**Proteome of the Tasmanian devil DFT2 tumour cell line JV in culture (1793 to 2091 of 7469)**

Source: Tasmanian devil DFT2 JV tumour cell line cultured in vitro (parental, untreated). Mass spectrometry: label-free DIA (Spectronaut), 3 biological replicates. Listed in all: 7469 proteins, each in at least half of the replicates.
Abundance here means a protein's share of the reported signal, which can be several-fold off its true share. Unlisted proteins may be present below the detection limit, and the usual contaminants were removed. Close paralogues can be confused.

• SUCLG1 – Succinate--CoA ligase: 64 ppm
• GET4 – Guided entry of tail-anchored proteins factor 4: 64 ppm
• CTBP2 – C-terminal binding protein 2: 64 ppm
• ZWILCH – Protein zwilch: 64 ppm
• SMIM20 – Small integral membrane protein 20: 64 ppm
• IST1 – IST1 homolog: 63 ppm
• STXBP1 – Syntaxin binding protein 1: 63 ppm
• PLPBP – Pyridoxal phosphate homeostasis protein: 63 ppm
• DHX29 – ATP-dependent RNA helicase DHX29: 63 ppm
• PPT1 – Palmitoyl-protein thioesterase 1: 63 ppm
• NFU1 – NFU1 iron-sulfur cluster scaffold homolog, mitochondrial: 63 ppm
• MRPL39 – TGS domain-containing protein: 63 ppm
• NOP14 – NOP14 nucleolar protein: 63 ppm
• CAPN5 – Calpain 5: 63 ppm
• RBMS1 – RNA binding motif single stranded interacting protein 1: 63 ppm
• SPCS1 – Signal peptidase complex subunit 1: 63 ppm
• PPFIBP2 – PPFIA binding protein 2: 63 ppm
• NUP50 – Nucleoporin 50: 63 ppm
• ARHGAP17 – Rho GTPase activating protein 17: 63 ppm
• ERGIC1 – Endoplasmic reticulum-Golgi intermediate compartment protein: 63 ppm
• THOC2 – THO complex subunit 2: 63 ppm
• PDCD6IP – BRO1 domain-containing protein: 63 ppm
• PES1 – Pescadillo homolog: 63 ppm
• DHX8 – RNA helicase: 63 ppm
• HIP1 – Huntingtin interacting protein 1: 63 ppm
• PLPP3 – Phospholipid phosphatase 3: 62 ppm
• NUDCD2 – NudC domain containing 2: 62 ppm
• TNS1 – Tensin 1: 62 ppm
• APOO – MICOS complex subunit: 62 ppm
• SLC16A1 – Solute carrier family 16 member 1: 62 ppm
• LOC100930529 – Serine and arginine rich splicing factor 7: 62 ppm
• LOC100934493 – Cytochrome c oxidase subunit 6C: 62 ppm
• KCTD15 – Potassium channel tetramerization domain containing 15: 62 ppm
• MMUT – Methylmalonyl-CoA mutase, mitochondrial: 62 ppm
• ASPH – Aspartate beta-hydroxylase: 62 ppm
• VPS26A – VPS26, retromer complex component A: 62 ppm
• NUP153 – Nucleoporin 153: 62 ppm
• COX15 – Cytochrome c oxidase assembly homolog COX15: 62 ppm
• PON2 – Paraoxonase: 62 ppm
• GUK1 – guanylate kinase: 62 ppm
• IQGAP3 – IQ motif containing GTPase activating protein 3: 62 ppm
• CMBL – Carboxymethylenebutenolidase homolog: 62 ppm
• MTX1 – Metaxin: 62 ppm
• AUP1 – Lipid droplet-regulating VLDL assembly factor AUP1: 62 ppm
• HAT1 – Histone acetyltransferase type B catalytic subunit: 62 ppm
• GOLGA2 – Golgin subfamily A conserved domain-containing protein: 61 ppm
• CDK9 – Cyclin dependent kinase 9: 61 ppm
• MACROH2A2 – Core histone macro-H2A: 61 ppm
• GRSF1 – G-rich RNA sequence binding factor 1: 61 ppm
• CISD2 – CDGSH iron-sulfur domain-containing protein 2: 61 ppm
• LOC100928760 – ribose-phosphate diphosphokinase: 61 ppm
• EPS15 – Epidermal growth factor receptor pathway substrate 15: 61 ppm
• SIN3B – SIN3 transcription regulator family member B: 61 ppm
• MPC2 – Mitochondrial pyruvate carrier: 61 ppm
• ISCU – Iron-sulfur cluster assembly enzyme: 61 ppm
• VTA1 – Vesicle trafficking 1: 61 ppm
• CEPT1 – Choline/ethanolamine phosphotransferase 1: 61 ppm
• POFUT2 – GDP-fucose protein O-fucosyltransferase 2: 61 ppm
• MYO9B – Myosin IXB: 61 ppm
• SORBS1 – Sorbin and SH3 domain containing 1: 61 ppm
• FIP1L1 – Pre-mRNA 3'-end-processing factor FIP1: 61 ppm
• AHSA1 – Activator of HSP90 ATPase activity 1: 61 ppm
• ATG4B – Cysteine protease: 61 ppm
• RRP1B – Ribosomal RNA processing 1B: 61 ppm
• PRPF38A – Pre-mRNA-splicing factor 38B: 60 ppm
• LUC7L – LUC7 like: 60 ppm
• RBMS3 – RNA binding motif single stranded interacting protein 3: 60 ppm
• SNX18 – Sorting nexin 18: 60 ppm
• PPP6C – Serine/threonine-protein phosphatase: 60 ppm
• GNPNAT1 – Glucosamine 6-phosphate N-acetyltransferase: 60 ppm
• ACSL1 – Long-chain-fatty-acid--CoA ligase: 60 ppm
• EXOSC2 – Ribosomal RNA-processing protein 4: 60 ppm
• MRPL37 – Mitochondrial ribosomal protein L37: 60 ppm
• HMOX2 – heme oxygenase (biliverdin-producing): 60 ppm
• ERGIC3 – Endoplasmic reticulum-Golgi intermediate compartment protein: 60 ppm
• ATF1 – Activating transcription factor 1: 60 ppm
• PDE12 – Phosphodiesterase 12: 60 ppm
• EXOC2 – Exocyst complex component 2: 60 ppm
• IARS2 – isoleucine--tRNA ligase: 60 ppm
• CHP1 – Calcineurin like EF-hand protein 1: 60 ppm
• DDX46 – ATP-dependent RNA helicase: 59 ppm
• NUP107 – Nuclear pore complex protein: 59 ppm
• APEH – Acylamino-acid-releasing enzyme: 59 ppm
• SLC30A9 – Proton-coupled zinc antiporter SLC30A9, mitochondrial: 59 ppm
• POLR1C – DNA-directed RNA polymerases I and III subunit RPAC1: 59 ppm
• LOC100915208 – Cystatin domain-containing protein: 59 ppm
• SYVN1 – RING-type domain-containing protein: 59 ppm
• PRPF4 – Pre-mRNA processing factor 4: 59 ppm
• WBP2 – WW domain binding protein 2: 59 ppm
• CHERP – Calcium homeostasis endoplasmic reticulum protein: 59 ppm
• G3W050 – PX domain-containing protein: 59 ppm
• XPNPEP3 – X-prolyl aminopeptidase 3: 59 ppm
• LOC100933747 – NADPH--cytochrome P450 reductase: 59 ppm
• PACSIN3 – Protein kinase C and casein kinase substrate in neurons 3: 59 ppm
• PCNP – PEST proteolytic signal-containing nuclear protein: 59 ppm
• TMEM65 – Transmembrane protein 65: 59 ppm
• RBM10 – RNA binding motif protein 10: 59 ppm
• MOB1A – MOB kinase activator 1A: 59 ppm
• SCAMP3 – Secretory carrier-associated membrane protein: 59 ppm
• SMU1 – WD40 repeat-containing protein SMU1: 59 ppm
• CHMP5 – Charged multivesicular body protein 5: 59 ppm
• HDHD2 – Haloacid dehalogenase like hydrolase domain containing 2: 59 ppm
• HPSE – Heparanase: 59 ppm
• MRE11 – Double-strand break repair protein: 59 ppm
• URB1 – URB1 ribosome biogenesis homolog: 58 ppm
• RRAS – RAS related: 58 ppm
• RBM39 – RNA binding motif protein 39: 58 ppm
• ANO10 – Anoctamin: 58 ppm
• CBX5 – Chromobox 5: 58 ppm
• NMNAT1 – Nicotinamide-nucleotide adenylyltransferase: 58 ppm
• BLVRA – Biliverdin reductase A: 58 ppm
• STX6 – Syntaxin 6: 58 ppm
• CLN5 – CLN5 intracellular trafficking protein: 58 ppm
• DCAF4 – Uncharacterized protein: 58 ppm
• ELAVL4 – ELAV-like protein: 58 ppm
• PLS1 – Plastin 1: 58 ppm
• ARID2 – AT-rich interaction domain 2: 58 ppm
• FMNL2 – Formin like 2: 58 ppm
• NAE1 – NEDD8-activating enzyme E1 regulatory subunit: 58 ppm
• SLC7A5 – Solute carrier family 7 member 5: 58 ppm
• INTS3 – Integrator complex subunit 3: 58 ppm
• PPP2R1B – Protein phosphatase 2 scaffold subunit Abeta: 58 ppm
• MMGT1 – Membrane magnesium transporter: 58 ppm
• LETM1 – Mitochondrial proton/calcium exchanger protein: 58 ppm
• CTSA – Carboxypeptidase: 58 ppm
• GPM6B – Glycoprotein M6B: 57 ppm
• CBX1 – Chromobox 1: 57 ppm
• AARSD1 – Alanyl-tRNA synthetase domain containing 1: 57 ppm
• TIMM13 – Tim10-like domain-containing protein: 57 ppm
• KTN1 – Kinectin 1: 57 ppm
• STK3 – non-specific serine/threonine protein kinase: 57 ppm
• MTREX – Mtr4 exosome RNA helicase: 57 ppm
• RANBP3 – NADH dehydrogenase [ubiquinone] 1 alpha subcomplex subunit 11: 57 ppm
• WDR91 – WD repeat-containing protein 91: 57 ppm
• A0A7N4PM80 – PWWP domain-containing protein: 57 ppm
• MRPL9 – Large ribosomal subunit protein bL9m: 57 ppm
• PIGT – Phosphatidylinositol glycan anchor biosynthesis class T: 57 ppm
• GNL1 – CP-type G domain-containing protein: 57 ppm
• NDUFA9 – NADH:ubiquinone oxidoreductase subunit A9: 57 ppm
• STARD5 – StAR related lipid transfer domain containing 5: 57 ppm
• CERCAM – Cerebral endothelial cell adhesion molecule: 57 ppm
• POLDIP2 – DNA polymerase delta interacting protein 2: 57 ppm
• TBC1D19 – TBC1 domain family member 19: 57 ppm
• CHID1 – GH18 domain-containing protein: 57 ppm
• DDX43 – RNA helicase: 57 ppm
• SLTM – SAFB like transcription modulator: 57 ppm
• BOLA1 – BolA family member 1: 57 ppm
• TRAPPC4 – Trafficking protein particle complex subunit: 57 ppm
• DDX24 – ATP-dependent RNA helicase: 57 ppm
• PDGFRA – Platelet-derived growth factor receptor alpha: 56 ppm
• AMPH – BAR domain-containing protein: 56 ppm
• DBT – Dihydrolipoamide acetyltransferase component of pyruvate dehydrogenase complex: 56 ppm
• MRPS34 – Mitochondrial ribosomal protein S34: 56 ppm
• MTMR8 – phosphatidylinositol-3-phosphatase: 56 ppm
• AAMP – Anaphase-promoting complex subunit 4-like WD40 domain-containing protein: 56 ppm
• SLC7A6OS – Probable RNA polymerase II nuclear localization protein SLC7A6OS: 56 ppm
• RHEB – Ras homolog, mTORC1 binding: 56 ppm
• WDR5 – Uncharacterized protein: 56 ppm
• CHCHD3 – Coiled-coil-helix-coiled-coil-helix domain containing 3: 56 ppm
• PITPNB – Phosphatidylinositol transfer protein beta: 56 ppm
• LRRFIP2 – LRR binding FLII interacting protein 2: 56 ppm
• WWTR1 – WW domain containing transcription regulator 1: 56 ppm
• INPPL1 – Phosphatidylinositol 3,4,5-trisphosphate 5-phosphatase 2: 56 ppm
• CADM4 – Cell adhesion molecule 4: 56 ppm
• NUP54 – Nucleoporin 54: 56 ppm
• CCDC158 – Coiled-coil domain containing 158: 56 ppm
• XPO7 – Exportin 7: 56 ppm
• VPS36 – Vacuolar protein-sorting-associated protein 36: 56 ppm
• LOC100925668 – Vacuolar protein sorting-associated protein 28 homolog: 56 ppm
• IK – IK cytokine: 56 ppm
• BICD2 – BICD cargo adaptor 2: 56 ppm
• FTH1 – Ferritin: 56 ppm
• PCCB – Propionyl-CoA carboxylase subunit beta: 56 ppm
• P3H4 – Prolyl 3-hydroxylase family member 4 (inactive): 56 ppm
• MAP7D3 – MAP7 domain containing 3: 56 ppm
• C2H20orf27 – Adipose-secreted signaling protein: 56 ppm
• GNL2 – Nucleolar GTP-binding protein 2: 56 ppm
• LOC100920900 – Sushi domain-containing protein: 55 ppm
• SH3KBP1 – SH3 domain containing kinase binding protein 1: 55 ppm
• SRRM1 – Serine and arginine repetitive matrix 1: 55 ppm
• PLAA – Phospholipase A2 activating protein: 55 ppm
• CLNS1A – Methylosome subunit pICln: 55 ppm
• CELF1 – CUGBP Elav-like family member 1: 55 ppm
• CLIP1 – CAP-Gly domain-containing protein: 55 ppm
• CLDND1 – Claudin domain containing 1: 55 ppm
• PRRC2C – BAT2 N-terminal domain-containing protein: 55 ppm
• UBA6 – Ubiquitin like modifier activating enzyme 6: 55 ppm
• PRNP – Major prion protein: 55 ppm
• GMPPB – mannose-1-phosphate guanylyltransferase: 55 ppm
• WDR77 – WD repeat domain 77: 55 ppm
• ARL14EP – ADP ribosylation factor like GTPase 14 effector protein: 55 ppm
• AK4 – Adenylate kinase 4, mitochondrial: 55 ppm
• ARHGDIG – Rho GDP dissociation inhibitor gamma: 55 ppm
• LOC100917402 – Phosphatidylinositol transfer protein beta: 55 ppm
• LEMD2 – Man1/Src1 C-terminal domain-containing protein: 55 ppm
• CAB39L – Calcium binding protein 39 like: 55 ppm
• LNPK – Endoplasmic reticulum junction formation protein lunapark: 55 ppm
• CDK1 – Cyclin dependent kinase 1: 55 ppm
• CARM1 – Histone-arginine methyltransferase CARM1: 55 ppm
• TXNDC9 – Thioredoxin domain containing 9: 55 ppm
• THOC6 – THO complex 6: 55 ppm
• PYM1 – PYM homolog 1, exon junction complex associated factor: 54 ppm
• LOC100923253 – GB1/RHD3-type G domain-containing protein: 54 ppm
• PDLIM5 – PDZ and LIM domain 5: 54 ppm
• LOC100917353 – ATP binding cassette subfamily B member 1: 54 ppm
• CPSF3 – Cleavage and polyadenylation specific factor 3: 54 ppm
• ACAD9 – Uncharacterized protein: 54 ppm
• CUL5 – Cullin 5: 54 ppm
• EPDR1 – Mammalian ependymin-related protein 1: 54 ppm
• WASHC4 – WASH complex subunit 4: 54 ppm
• HTT – Huntingtin: 54 ppm
• PEX5 – Peroxisomal targeting signal 1 receptor: 54 ppm
• EXOSC6 – Exosome component 6: 54 ppm
• AKT1 – RAC-alpha serine/threonine-protein kinase: 54 ppm
• PDCD10 – Programmed cell death 10: 54 ppm
• SEC23B – Protein transport protein SEC23: 54 ppm
• RFC4 – AAA+ ATPase domain-containing protein: 54 ppm
• MOV10 – RNA helicase: 54 ppm
• A0A7N4NZK2 – Dystonin: 54 ppm
• IDH3B – Isocitrate dehydrogenase: 54 ppm
• MRPL15 – Large ribosomal subunit protein uL15m: 54 ppm
• SON – SON DNA and RNA binding protein: 54 ppm
• RASA3 – RAS p21 protein activator 3: 54 ppm
• APPL1 – Adaptor protein, phosphotyrosine interacting with PH domain and leucine zipper 1: 54 ppm
• VBP1 – Prefoldin subunit 3: 54 ppm
• NIBAN1 – Niban apoptosis regulator 1: 54 ppm
• WDFY1 – WD repeat and FYVE domain containing 1: 54 ppm
• FHL3 – Four and a half LIM domains 3: 54 ppm
• USP4 – Ubiquitin carboxyl-terminal hydrolase: 54 ppm
• OSBPL9 – Oxysterol-binding protein: 54 ppm
• PIGS – Phosphatidylinositol glycan anchor biosynthesis class S: 53 ppm
• CRYAB – Alpha-crystallin B chain: 53 ppm
• PSMG1 – Proteasome assembly chaperone 1: 53 ppm
• TRABD – TraB domain containing: 53 ppm
• GNAO1 – G protein subunit alpha o1: 53 ppm
• PICALM – Phosphatidylinositol binding clathrin assembly protein: 53 ppm
• ATP6AP1 – ATPase H+ transporting accessory protein 1: 53 ppm
• TRIP12 – E3 ubiquitin-protein ligase: 53 ppm
• GLB1 – Beta-galactosidase: 53 ppm
• TSR1 – TSR1 ribosome maturation factor: 53 ppm
• SLC1A5 – Amino acid transporter: 53 ppm
• NDUFB3 – NADH dehydrogenase [ubiquinone] 1 beta subcomplex subunit 3: 53 ppm
• ARSA – Arylsulfatase A: 53 ppm
• LSG1 – Large 60S subunit nuclear export GTPase 1: 53 ppm
• DNAJC7 – DnaJ heat shock protein family (Hsp40) member C7: 53 ppm
• CA8 – Carbonic anhydrase 8: 53 ppm
• SLC27A1 – Solute carrier family 27 member 1: 53 ppm
• SKIC8 – WD repeat domain 61: 53 ppm
• SEC24A – SEC24 homolog A, COPII coat complex component: 53 ppm
• JPT1 – Jupiter microtubule associated homolog 1: 53 ppm
• CRELD2 – protein disulfide-isomerase: 53 ppm
• RBM12B – RNA binding motif protein 12B: 53 ppm
• XPO5 – Exportin 5: 53 ppm
• LOC100926599 – RNA binding motif protein 4B: 53 ppm
• SHMT1 – Serine hydroxymethyltransferase: 53 ppm
• ERC1 – ELKS/RAB6-interacting/CAST family member 1: 53 ppm
• GMFB – Glia maturation factor: 52 ppm
• ZEB2 – Zinc finger E-box binding homeobox 2: 52 ppm
• IKBIP – IKBKB interacting protein: 52 ppm
• LSM2 – U6 snRNA-associated Sm-like protein LSm2: 52 ppm
• ND1 – NADH-ubiquinone oxidoreductase chain 1: 52 ppm
• LOC100926778 – Acyl-coenzyme A oxidase: 52 ppm
• PDK3 – Protein-serine/threonine kinase: 52 ppm
• NDUFA1 – NADH dehydrogenase [ubiquinone] 1 alpha subcomplex subunit 1: 52 ppm
• SNAP23 – Synaptosomal-associated protein: 52 ppm
• JPT2 – Jupiter microtubule associated homolog 2: 52 ppm
• AKAP1 – A-kinase anchoring protein 1: 52 ppm
• DPP9 – Dipeptidyl peptidase 9: 52 ppm
• NDUFS8 – NADH dehydrogenase [ubiquinone] iron-sulfur protein 8, mitochondrial: 52 ppm
• PRPSAP2 – Ribose-phosphate pyrophosphokinase N-terminal domain-containing protein: 52 ppm
• ACTR10 – Actin related protein 10: 52 ppm
• PPM1B – protein-serine/threonine phosphatase: 52 ppm
• ARMC8 – Armadillo repeat-containing protein 8: 52 ppm
• GNAS – GNAS complex locus: 52 ppm
• THBS2 – Thrombospondin 2: 52 ppm
• A0A7N4NN40 – Rad60/SUMO-like domain-containing protein: 52 ppm
• DCLK1 – Doublecortin like kinase 1: 52 ppm
• COPS5 – COP9 signalosome subunit 5: 52 ppm
• SORD – Sorbitol dehydrogenase: 52 ppm
• GLYR1 – Cytokine-like nuclear factor N-PAC: 52 ppm
• BPNT1 – 3'(2'), 5'-bisphosphate nucleotidase 1: 52 ppm
• SYNE2 – Spectrin repeat containing nuclear envelope protein 2: 52 ppm
• ALDH4A1 – Multifunctional fusion protein: 52 ppm
• PPIL1 – Peptidyl-prolyl cis-trans isomerase: 52 ppm
• USP47 – Ubiquitin carboxyl-terminal hydrolase 47: 52 ppm
• RAB22A – RAB22A, member RAS oncogene family: 52 ppm
• HPF1 – Histone PARylation factor 1: 52 ppm
• NRIP1 – Nuclear receptor interacting protein 1: 51 ppm
• NUP214 – Nucleoporin 214: 51 ppm
• MON2 – Protein MON2 homolog: 51 ppm
• CRLF3 – Fibronectin type-III domain-containing protein: 51 ppm
• EDEM3 – alpha-1,2-Mannosidase: 51 ppm
• UFD1 – Ubiquitin recognition factor in ER associated degradation 1: 51 ppm
• MTAP – S-methyl-5'-thioadenosine phosphorylase: 51 ppm
• PCDH1 – Protocadherin 1: 51 ppm
• CASK – Calcium/calmodulin dependent serine protein kinase: 51 ppm
• NUP210 – BIG2 domain-containing protein: 51 ppm
• LYAR – Ly1 antibody reactive: 51 ppm
• CDKN2AIP – CDKN2A interacting protein: 51 ppm